# PE O-20:0_18:2

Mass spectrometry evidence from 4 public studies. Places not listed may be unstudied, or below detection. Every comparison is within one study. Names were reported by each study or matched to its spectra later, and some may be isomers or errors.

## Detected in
- adrenal gland (Mus musculus)	1 study
- brown adipose tissue (Mus musculus)	1 study
- small intestine (Mus musculus)	1 study
- bone marrow myeloid cells (Mus musculus)	1 study
- liver (Mus musculus)	1 study
- liver tumor (Mus musculus)	1 study
- blood serum (Rattus norvegicus)	1 study